Title: Equus caballus SHMT1 – Serine hydroxymethyltransferase

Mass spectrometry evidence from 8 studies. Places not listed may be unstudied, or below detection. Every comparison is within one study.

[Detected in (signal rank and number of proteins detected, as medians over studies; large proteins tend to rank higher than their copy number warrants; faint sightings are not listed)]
• yolk sac fluid [no. 330 of 660 (1 study)]
• superficial digital flexor tendon [no. 1700 of 4600 (1 study)]
• common digital extensor tendon [no. 1600 of 3800 (1 study)]
• left atrium [no. 1500 of 3100 (3 studies, 1500 to 2500)]
• endometrium [no. 1300 of 2000 (1 study)]
• myofibroblasts [no. 1700 of 3200 (1 study)]
• articular cartilage [no. 1700 of 3000 (1 study)]
• deep digital flexor tendon [no. 1900 of 3900 (1 study)]
• right atrium [no. 2000 of 3900 (2 studies, 1400 to 2500)]
• left ventricle [no. 1900 of 3600 (2 studies, 1300 to 2500)]
• right ventricle [no. 2500 of 4600 (1 study)]